## Host proteins co-purifying with FLAG-tagged wild-type dengue virus envelope protein in human HaCaT keratinocytes (rows 1–264 of 528)

The dengue virus envelope (E) protein is the virion surface glycoprotein that mediates attachment and membrane fusion. It is made as part of the viral polyprotein and inserted into the endoplasmic reticulum membrane. Here a FLAG-tagged wild-type E protein was expressed on its own in HaCaT cells, a spontaneously immortalized human keratinocyte line. Anti-FLAG pull-downs were compared with control pull-downs to find host proteins that associate with E.

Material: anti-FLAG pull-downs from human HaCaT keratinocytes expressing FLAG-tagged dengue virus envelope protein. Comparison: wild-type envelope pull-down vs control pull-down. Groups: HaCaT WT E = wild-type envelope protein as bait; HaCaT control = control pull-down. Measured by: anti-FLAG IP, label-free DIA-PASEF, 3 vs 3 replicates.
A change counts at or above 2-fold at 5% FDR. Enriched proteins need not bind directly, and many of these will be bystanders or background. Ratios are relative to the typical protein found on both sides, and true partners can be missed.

Of 3703 proteins tested, 528 were enriched.

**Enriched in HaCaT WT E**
GDP-fucose transporter 1 (SLC35C1): 13-fold, 3/3 agree; Protein YIPF5 (YIPF5): 13-fold, 3/3 agree; 7-dehydrocholesterol reductase (DHCR7): 13-fold, 3/3 agree; Solute carrier family 35 member E1 (SLC35E1): 12-fold, 3/3 agree; HIG1 domain family member 1A, mitochondrial (HIGD1A): 12-fold, 3/3 agree; Neutral amino acid transporter B(0) (SLC1A5): 12-fold, 3/3 agree; E3 ubiquitin ligase RNF121 (RNF121): 11-fold, 3/3 agree; High affinity copper uptake protein 1 (SLC31A1): 11-fold, 3/3 agree; Derlin-2 (DERL2): 10-fold, 3/3 agree; ATP synthase F(0) complex subunit g, mitochondrial (ATP5MG): 9.6-fold, 3/3 agree; Translocon-associated protein subunit alpha (SSR1): 9.5-fold, 3/3 agree; Mitochondrial import inner membrane translocase subunit Tim23 (TIMM23): 9.3-fold, 3/3 agree; Solute carrier family 2, facilitated glucose transporter member 1 (SLC2A1): 9.2-fold, 3/3 agree; Oligosaccharyltransferase complex subunit OSTC (OSTC): 8.9-fold, 3/3 agree; Sideroflexin-1 (SFXN1): 8.8-fold, 3/3 agree; Sodium-coupled neutral amino acid symporter 1 (SLC38A1): 8.5-fold, 3/3 agree; Calcium uniporter protein, mitochondrial (MCU): 8.5-fold, 3/3 agree; Mitochondrial carrier homolog 1 (MTCH1): 8.4-fold, 3/3 agree; Choline/ethanolaminephosphotransferase 1 (CEPT1): 8.4-fold, 3/3 agree; Sphingosine-1-phosphate phosphatase 1 (SGPP1): 8.2-fold, 3/3 agree; Lysophospholipid acyltransferase 5 (LPCAT3): 8-fold, 3/3 agree; ER lumen protein-retaining receptor 1 (KDELR1): 7.9-fold, 3/3 agree; Protein transport protein Sec61 subunit alpha isoform 1 (SEC61A1): 7.9-fold, 3/3 agree; Derlin-1 (DERL1): 7.6-fold, 3/3 agree; Phosphatidylserine synthase 2 (PTDSS2): 7.5-fold, 3/3 agree; Large neutral amino acids transporter small subunit 1 (SLC7A5): 7.4-fold, 3/3 agree; Cytochrome b-c1 complex subunit 2, mitochondrial (UQCRC2): 7.3-fold, 3/3 agree; Ras-related protein Rab-1B (RAB1B): 7.3-fold, 3/3 agree; Pyruvate dehydrogenase E1 component subunit beta, mitochondrial (PDHB): 7.2-fold, 3/3 agree; Solute carrier family 67 member A1 (SLC67A1): 7-fold, 3/3 agree.
TLC domain-containing protein 3A (TLCD3A): 7-fold, 3/3 agree; Gamma-secretase subunit APH-1A (APH1A): 6.9-fold, 3/3 agree; Protein-S-isoprenylcysteine O-methyltransferase (ICMT): 6.9-fold, 3/3 agree; ADP-ribosylation factor-like protein 5B (ARL5B): 6.8-fold, 3/3 agree; Translocon-associated protein subunit delta (SSR4): 6.8-fold, 3/3 agree; Signal peptidase complex subunit 2 (SPCS2): 6.8-fold, 3/3 agree; Synaptophysin-like protein 1 (SYPL1): 6.8-fold, 3/3 agree; ADP/ATP translocase 3 (SLC25A6): 6.7-fold, 3/3 agree; Matrix metalloproteinase-14 (MMP14): 6.6-fold, 3/3 agree; Complex I assembly factor TIMMDC1, mitochondrial (TIMMDC1): 6.6-fold, 3/3 agree; Ethanolaminephosphotransferase 1 (SELENOI): 6.6-fold, 3/3 agree; Transmembrane 9 superfamily member 1 (TM9SF1): 6.6-fold, 3/3 agree; GPI-anchor transamidase (PIGK): 6.5-fold, 3/3 agree; CDP-diacylglycerol--inositol 3-phosphatidyltransferase (CDIPT): 6.4-fold, 3/3 agree; Cytochrome c oxidase subunit 3 (MT-CO3): 6.4-fold, 3/3 agree; Heme A synthase COX15 (COX15): 6.3-fold, 3/3 agree; Transmembrane protein 41B (TMEM41B): 6.2-fold, 3/3 agree; Monocarboxylate transporter 1 (SLC16A1): 6.2-fold, 3/3 agree; Erlin-1 (ERLIN1): 6.1-fold, 3/3 agree; Sodium-coupled neutral amino acid transporter 5 (SLC38A5): 6.1-fold, 3/3 agree; Dolichyl-diphosphooligosaccharide--protein glycosyltransferase subunit STT3A (STT3A): 6-fold, 3/3 agree; Regulator of G-protein signaling 19 (RGS19): 5.9-fold, 3/3 agree; Protein YIF1A (YIF1A): 5.9-fold, 3/3 agree; Dolichyl pyrophosphate Glc1Man9GlcNAc2 alpha-1,3-glucosyltransferase (ALG8): 5.9-fold, 3/3 agree; Sideroflexin-2 (SFXN2): 5.7-fold, 3/3 agree; Sarcoplasmic/endoplasmic reticulum calcium ATPase 2 (ATP2A2): 5.7-fold, 3/3 agree; Translocon-associated protein subunit gamma (SSR3): 5.7-fold, 3/3 agree; Ras-related protein Rab-18 (RAB18): 5.7-fold, 3/3 agree; Chitobiosyldiphosphodolichol beta-mannosyltransferase (ALG1): 5.7-fold, 3/3 agree; UDP-galactose translocator (SLC35A2): 5.6-fold, 3/3 agree.
Transmembrane 9 superfamily member 3 (TM9SF3): 5.6-fold, 3/3 agree; Ras-related protein Rab-32 (RAB32): 5.6-fold, 3/3 agree; 1-acyl-sn-glycerol-3-phosphate acyltransferase beta (AGPAT2): 5.6-fold, 3/3 agree; Ras-related protein R-Ras (RRAS): 5.5-fold, 3/3 agree; ATP-binding cassette sub-family B member 6 (ABCB6): 5.5-fold, 3/3 agree; Putative divalent cation/proton antiporter TMEM165 (TMEM165): 5.5-fold, 3/3 agree; Mitochondrial inner membrane protein OXA1L (OXA1L): 5.4-fold, 3/3 agree; Glutathione S-transferase 3, mitochondrial (MGST3): 5.4-fold, 3/3 agree; Mitochondrial dicarboxylate carrier (SLC25A10): 5.4-fold, 3/3 agree; Sideroflexin-3 (SFXN3): 5.3-fold, 3/3 agree; Erlin-2 (ERLIN2): 5.3-fold, 3/3 agree; Adenosine 3'-phospho 5'-phosphosulfate transporter 1 (SLC35B2): 5.3-fold, 3/3 agree; Membrane-bound acylglycerophosphatidylinositol O-acyltransferase MBOAT7 (MBOAT7): 5.2-fold, 3/3 agree; Solute carrier family 25 member 3 (SLC25A3): 5.1-fold, 3/3 agree; Membrane-bound glycerophospholipid O-acyltransferase 2 (MBOAT2): 5.1-fold, 3/3 agree; Membrane-bound glycerophospholipid O-acyltransferase 1 (MBOAT1): 5.1-fold, 3/3 agree; Conserved oligomeric Golgi complex subunit 7 (COG7): 5.1-fold, 3/3 agree; Sodium-coupled neutral amino acid symporter 2 (SLC38A2): 5.1-fold, 3/3 agree; ADP/ATP translocase 1 (SLC25A4): 5-fold, 3/3 agree; CAAX prenyl protease 2 (RCE1): 5-fold, 3/3 agree; Monocarboxylate transporter 4 (SLC16A3): 5-fold, 3/3 agree; Multidrug resistance-associated protein 1 (ABCC1): 4.9-fold, 3/3 agree; Stearoyl-CoA desaturase (SCD): 4.9-fold, 3/3 agree; m-AAA protease-interacting protein 1, mitochondrial (MAIP1): 4.9-fold, 3/3 agree; MICOS complex subunit MIC13 (MICOS13): 4.9-fold, 3/3 agree; GPI ethanolamine phosphate transferase 2, catalytic subunit (PIGG): 4.9-fold, 3/3 agree; Electron transfer flavoprotein subunit alpha, mitochondrial (ETFA): 4.8-fold, 3/3 agree; Retinol dehydrogenase 10 (RDH10): 4.8-fold, 3/3 agree; Major facilitator superfamily domain-containing protein 3 (MFSD3): 4.8-fold, 3/3 agree; Ras-related protein Rab-27A (RAB27A): 4.8-fold, 3/3 agree.
HLA class I histocompatibility antigen, alpha chain E (HLA-E): 4.8-fold, 3/3 agree; Lipase maturation factor 2 (LMF2): 4.7-fold, 3/3 agree; Ras-related protein Rab-34 (RAB34): 4.7-fold, 3/3 agree; Lipoamide acyltransferase component of branched-chain alpha-keto acid dehydrogenase complex, mitochondrial (DBT): 4.7-fold, 3/3 agree; Cytochrome b-c1 complex subunit 9 (UQCR10): 4.7-fold, 3/3 agree; Very-long-chain 3-oxoacyl-CoA reductase (HSD17B12): 4.7-fold, 3/3 agree; Mitochondrial 2-oxoglutarate/malate carrier protein (SLC25A11): 4.7-fold, 3/3 agree; Sodium/potassium-transporting ATPase subunit alpha-1 (ATP1A1): 4.7-fold, 3/3 agree; Calumenin (CALU): 4.6-fold, 3/3 agree; Tumor necrosis factor alpha-induced protein 2 (TNFAIP2): 4.6-fold, 3/3 agree; Guanine nucleotide-binding protein G(I)/G(S)/G(T) subunit beta-2 (GNB2): 4.6-fold, 3/3 agree; Metal cation symporter ZIP14 (SLC39A14): 4.6-fold, 3/3 agree; Protein disulfide-isomerase TMX3 (TMX3): 4.5-fold, 3/3 agree; Ras-related protein Rab-3D (RAB3D): 4.5-fold, 3/3 agree; Acyl-CoA (8-3)-desaturase (FADS1): 4.5-fold, 3/3 agree; Signal peptide peptidase (HM13): 4.4-fold, 3/3 agree; GPI-N-acetylgalactosamine transferase PGAP4 (PGAP4): 4.4-fold, 3/3 agree; Mitochondrial outer membrane protein SLC25A46 (SLC25A46): 4.4-fold, 3/3 agree; NADH dehydrogenase [ubiquinone] 1 alpha subcomplex subunit 11 (NDUFA11): 4.4-fold, 3/3 agree; 1-acyl-sn-glycerol-3-phosphate acyltransferase epsilon (AGPAT5): 4.3-fold, 3/3 agree; HCLS1-associated protein X-1 (HAX1): 4.3-fold, 3/3 agree; Neutral alpha-glucosidase AB (GANAB): 4.3-fold, 3/3 agree; Phenylalanine--tRNA ligase alpha subunit (FARSA): 4.3-fold, 3/3 agree; Sideroflexin-4 (SFXN4): 4.3-fold, 3/3 agree; NADH dehydrogenase [ubiquinone] 1 alpha subcomplex subunit 13 (NDUFA13): 4.3-fold, 3/3 agree; Lysophosphatidylcholine acyltransferase 1 (LPCAT1): 4.2-fold, 3/3 agree; Succinate--CoA ligase [ADP-forming] subunit beta, mitochondrial (SUCLA2): 4.2-fold, 3/3 agree; Phosphoenolpyruvate carboxykinase [GTP], mitochondrial (PCK2): 4.2-fold, 3/3 agree; Amino acid transporter heavy chain SLC3A2 (SLC3A2): 4.2-fold, 3/3 agree; CDGSH iron-sulfur domain-containing protein 1 (CISD1): 4.1-fold, 3/3 agree.
Transmembrane 9 superfamily member 2 (TM9SF2): 4.1-fold, 3/3 agree; Mitochondrial glutamate carrier 2 (SLC25A18): 4.1-fold, 3/3 agree; Mitochondrial glutathione transporter SLC25A40 (SLC25A40): 4.1-fold, 3/3 agree; Mitochondrial glutamate carrier 1 (SLC25A22): 4.1-fold, 3/3 agree; Torsin-1A-interacting protein 2 (TOR1AIP2): 4.1-fold, 3/3 agree; ATP synthase F(1) complex subunit alpha, mitochondrial (ATP5F1A): 4.1-fold, 3/3 agree; ADP/ATP translocase 2 (SLC25A5): 4.1-fold, 3/3 agree; Acyl-coenzyme A thioesterase 8 (ACOT8): 4.1-fold, 3/3 agree; GPI-anchor transamidase component PIGU (PIGU): 4-fold, 3/3 agree; Ras-related protein Rab-43 (RAB43): 4-fold, 3/3 agree; Lipid droplet-regulating VLDL assembly factor AUP1 (AUP1): 4-fold, 3/3 agree; Presenilin-1 (PSEN1): 4-fold, 3/3 agree; 12S rRNA N(4)-cytidine methyltransferase METTL15 (METTL15): 3.9-fold, 3/3 agree; Ceramide synthase 6 (CERS6): 3.9-fold, 3/3 agree; Electrogenic aspartate/glutamate antiporter SLC25A12, mitochondrial (SLC25A12): 3.9-fold, 3/3 agree; Cytochrome P450 4B1 (CYP4B1): 3.9-fold, 3/3 agree; Peroxisomal membrane protein PEX14 (PEX14): 3.9-fold, 3/3 agree; Polyisoprenoid diphosphate/phosphate phosphohydrolase PLPP6 (PLPP6): 3.9-fold, 3/3 agree; Mitochondrial import inner membrane translocase subunit TIM50 (TIMM50): 3.9-fold, 3/3 agree; Presenilin-associated rhomboid-like protein, mitochondrial (PARL): 3.9-fold, 3/3 agree; Transferrin receptor protein 1 (TFRC): 3.9-fold, 3/3 agree; Transmembrane protein 161A (TMEM161A): 3.8-fold, 3/3 agree; Very-long-chain enoyl-CoA reductase (TECR): 3.8-fold, 3/3 agree; ADP-ribosylation factor 3 (ARF3/ARF1): 3.8-fold, 3/3 agree; Putative lipid scramblase CLPTM1 (CLPTM1): 3.8-fold, 3/3 agree; Ras-related protein Rab-31 (RAB31): 3.7-fold, 3/3 agree; Cytochrome b-c1 complex subunit 8 (UQCRQ): 3.7-fold, 3/3 agree; Translocating chain-associated membrane protein 1 (TRAM1): 3.7-fold, 3/3 agree; Transmembrane protein 33 (TMEM33): 3.7-fold, 3/3 agree; Mitochondrial ornithine transporter 1 (SLC25A15): 3.7-fold, 3/3 agree.
Surfeit locus protein 4 (SURF4): 3.7-fold, 3/3 agree; Vitamin K-dependent gamma-carboxylase (GGCX): 3.7-fold, 3/3 agree; Cytochrome P450 2S1 (CYP2S1): 3.7-fold, 3/3 agree; Phosphatidylserine synthase 1 (PTDSS1): 3.7-fold, 3/3 agree; Protein VAC14 homolog (VAC14): 3.6-fold, 3/3 agree; Antigen peptide transporter 2 (TAP2): 3.6-fold, 3/3 agree; Small ribosomal subunit protein uS5m (MRPS5): 3.6-fold, 3/3 agree; Succinate--CoA ligase [GDP-forming] subunit beta, mitochondrial (SUCLG2): 3.6-fold, 3/3 agree; Syntaxin-17 (STX17): 3.6-fold, 3/3 agree; Glycerol-3-phosphate acyltransferase 3 (GPAT3): 3.6-fold, 3/3 agree; BOS complex subunit NCLN (NCLN): 3.6-fold, 3/3 agree; Amine oxidase [flavin-containing] A (MAOA): 3.6-fold, 3/3 agree; Zinc finger protein 512B (ZNF512B): 3.5-fold, 3/3 agree; Transmembrane protein 70, mitochondrial (TMEM70): 3.5-fold, 3/3 agree; ADP-ribosylation factor-related protein 1 (ARFRP1): 3.5-fold, 3/3 agree; 45 kDa calcium-binding protein (SDF4): 3.5-fold, 3/3 agree; Clusterin (CLU): 3.5-fold, 3/3 agree; Ras-related protein Rab-25 (RAB25): 3.5-fold, 3/3 agree.

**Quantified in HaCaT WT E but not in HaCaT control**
Glucose-6-phosphate exchanger SLC37A2 (SLC37A2): 3/3 replicates; Transmembrane protein 53 (TMEM53): 3/3 replicates; WASH complex subunit 4 (WASHC4): 3/3 replicates; Low-density lipoprotein receptor-related protein 11 (LRP11): 3/3 replicates; Vacuole membrane protein 1 (VMP1): 3/3 replicates; Diacylglycerol lipase-beta (DAGLB): 3/3 replicates; Sodium-coupled neutral amino acid transporter 7 (SLC38A7): 3/3 replicates; Electron transfer flavoprotein-ubiquinone oxidoreductase, mitochondrial (ETFDH): 3/3 replicates; E3 ubiquitin-protein ligase RNF5 (RNF5): 3/3 replicates; UbiA prenyltransferase domain-containing protein 1 (UBIAD1): 3/3 replicates; Solute carrier family 25 member 35 (SLC25A35): 3/3 replicates; UNC93-like protein MFSD11 (MFSD11): 3/3 replicates; Transmembrane protein 45B (TMEM45B): 3/3 replicates; 3-ketoacyl-CoA thiolase, mitochondrial (ACAA2): 3/3 replicates; Phosphatidate cytidylyltransferase 2 (CDS2): 3/3 replicates; Alpha-1,3-mannosyl-glycoprotein 4-beta-N-acetylglucosaminyltransferase B (MGAT4B): 3/3 replicates; H(+)/Cl(-) exchange transporter 7 (CLCN7): 3/3 replicates; Solute carrier family 25 member 36 (SLC25A36): 3/3 replicates; Ras-related protein Rap-2a (RAP2A): 3/3 replicates; Calcium release-activated calcium channel protein 1 (ORAI1): 3/3 replicates; Cell surface hyaluronidase CEMIP2 (CEMIP2): 3/3 replicates; Choline/ethanolamine transporter FLVCR1 (FLVCR1): 3/3 replicates; Squalene monooxygenase (SQLE): 3/3 replicates; Leucine-rich repeat-containing G-protein coupled receptor 4 (LGR4): 3/3 replicates; E3 ubiquitin-protein ligase RNF185 (RNF185): 3/3 replicates; NADH-ubiquinone oxidoreductase chain 1 (MT-ND1): 3/3 replicates; Protein OS-9 (OS9): 3/3 replicates; Solute carrier family 38 member 10 (SLC38A10): 3/3 replicates.
Calcium uniporter regulatory subunit MCUb, mitochondrial (MCUB): 3/3 replicates; Mechanosensitive cation channel TMEM63A (TMEM63A): 3/3 replicates; Endoplasmic reticulum-Golgi intermediate compartment protein 3 (ERGIC3): 3/3 replicates; Dol-P-Glc:Glc(2)Man(9)GlcNAc(2)-PP-Dol alpha-1,2-glucosyltransferase (ALG10/ALG10B): 3/3 replicates; Mitochondrial import inner membrane translocase subunit Tim17-B (TIMM17B): 3/3 replicates; ER lumen protein-retaining receptor 3 (KDELR3): 3/3 replicates; Large neutral amino acids transporter small subunit 2 (SLC7A8): 3/3 replicates; RNA polymerase-associated protein LEO1 (LEO1): 3/3 replicates; Protein transport protein Sec61 subunit alpha isoform 2 (SEC61A2): 3/3 replicates; Centrosomal protein of 170 kDa (CEP170): 3/3 replicates; Probable cytosolic iron-sulfur protein assembly protein CIAO1 (CIAO1): 3/3 replicates; 4-hydroxybenzoate polyprenyltransferase, mitochondrial (COQ2): 3/3 replicates; Solute carrier family 26 member 6 (SLC26A6): 3/3 replicates; Transmembrane protein 59 (TMEM59): 3/3 replicates; Scavenger receptor class B member 1 (SCARB1): 3/3 replicates; Echinoderm microtubule-associated protein-like 3 (EML3): 3/3 replicates; Cullin-5 (CUL5): 3/3 replicates; ER degradation-enhancing alpha-mannosidase-like protein 3 (EDEM3): 3/3 replicates; Rhomboid domain-containing protein 3 (RHBDD3): 3/3 replicates; Folylpolyglutamate synthase, mitochondrial (FPGS): 3/3 replicates; Protein FAM210A (FAM210A): 3/3 replicates; Solute carrier family 25 member 16 (SLC25A16): 3/3 replicates; G-protein coupled receptor-associated protein LMBRD2 (LMBRD2): 3/3 replicates; Angio-associated migratory cell protein (AAMP): 3/3 replicates; StAR-related lipid transfer protein 3 (STARD3): 3/3 replicates; Ras-related GTP-binding protein A (RRAGA): 3/3 replicates; Dolichyl pyrophosphate Man9GlcNAc2 alpha-1,3-glucosyltransferase (ALG6): 3/3 replicates; Protein YIPF6 (YIPF6): 3/3 replicates.
Monoacylglycerol lipase ABHD2 (ABHD2): 3/3 replicates; UDP-N-acetylglucosamine transporter (SLC35A3): 3/3 replicates; Probable palmitoyltransferase ZDHHC24 (ZDHHC24): 3/3 replicates; Metal transporter CNNM3 (CNNM3): 3/3 replicates; Exostosin-like 3 (EXTL3): 3/3 replicates; CKLF-like MARVEL transmembrane domain-containing protein 6 (CMTM6): 3/3 replicates; Tapasin-related protein (TAPBPL): 3/3 replicates; Y+L amino acid transporter 2 (SLC7A6): 3/3 replicates; TGF-beta receptor type-1 (TGFBR1): 3/3 replicates; GEL complex subunit OPTI (RAB5IF): 3/3 replicates; Palmitoyltransferase ZDHHC17 (ZDHHC17): 3/3 replicates; Mechanosensitive cation channel TMEM63B (TMEM63B): 3/3 replicates; Conserved oligomeric Golgi complex subunit 5 (COG5): 3/3 replicates; Mitochondrial basic amino acids transporter (SLC25A29): 3/3 replicates; Ubiquitin-conjugating enzyme E2 J1 (UBE2J1): 3/3 replicates; Protein MON2 homolog (MON2): 3/3 replicates; Sodium-dependent multivitamin transporter (SLC5A6): 3/3 replicates; Zinc transporter ZIP10 (SLC39A10): 3/3 replicates; Transmembrane protein 186 (TMEM186): 3/3 replicates; Protoporphyrinogen oxidase (PPOX): 3/3 replicates; Transmembrane protein 115 (TMEM115): 3/3 replicates; Transmembrane protein 185B (TMEM185B): 3/3 replicates; Calcium and integrin-binding protein 1 (CIB1): 3/3 replicates; Protein kinase C alpha type (PRKCA): 3/3 replicates; FERM domain-containing protein 3 (FRMD3): 3/3 replicates; Sodium-dependent phosphate transporter 1 (SLC20A1): 3/3 replicates; Amyloid-beta precursor protein (APP): 3/3 replicates; Mitochondrial adenyl nucleotide antiporter SLC25A23 (SLC25A23): 3/3 replicates.
Fatty acid desaturase 3 (FADS3): 3/3 replicates; LIM domain-containing protein ajuba (AJUBA): 3/3 replicates; Lathosterol oxidase (SC5D): 3/3 replicates; Protein Wnt-10a (WNT10A): 3/3 replicates; Alpha-aminoadipic semialdehyde synthase, mitochondrial (AASS): 3/3 replicates; Sphingomyelin synthase-related protein 1 (SAMD8): 3/3 replicates; Signal peptide peptidase-like 3 (SPPL3): 3/3 replicates; A-kinase anchor protein 13 (AKAP13): 3/3 replicates; Membralin (TMEM259): 3/3 replicates; Aldehyde dehydrogenase X, mitochondrial (ALDH1B1): 3/3 replicates; NADH-ubiquinone oxidoreductase chain 5 (MT-ND5): 3/3 replicates; Torsin-3A (TOR3A): 3/3 replicates.

The enriched proteins are dominated by endoplasmic reticulum membrane machinery: the Sec61 translocon (SEC61A1), the translocon-associated complex (SSR1), oligosaccharyltransferase subunits (OSTC, RPN1), ER-associated degradation factors (DERL1, DERL2, RNF5) and KDELR1. Many multipass plasma-membrane transporters and inner mitochondrial membrane proteins (TIMM23, HIGD1A, ATP5MG) also co-purify. Such proteins often co-purify with membrane-embedded baits, so enrichment does not by itself prove direct binding.